CELE_R09F10.8 (DOMON domain-containing protein) in Caenorhabditis elegans

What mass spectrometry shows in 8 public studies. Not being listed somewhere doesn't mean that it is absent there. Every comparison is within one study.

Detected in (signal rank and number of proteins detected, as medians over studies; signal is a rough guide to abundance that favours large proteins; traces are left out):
- whole organism | rank 2000 of 4900 (2 studies, 1800 to 2100)
- gonad | rank 1600 of 2700 (1 study)
- whole animal | rank 2900 of 5500 (2 studies, 2800 to 2900)
- whole body | rank 2900 of 5100 (2 studies, 2800 to 2900)

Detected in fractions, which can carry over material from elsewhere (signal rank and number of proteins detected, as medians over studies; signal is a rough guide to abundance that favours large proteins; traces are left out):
- whole animal, polysomes | rank 850 of 2900 (1 study)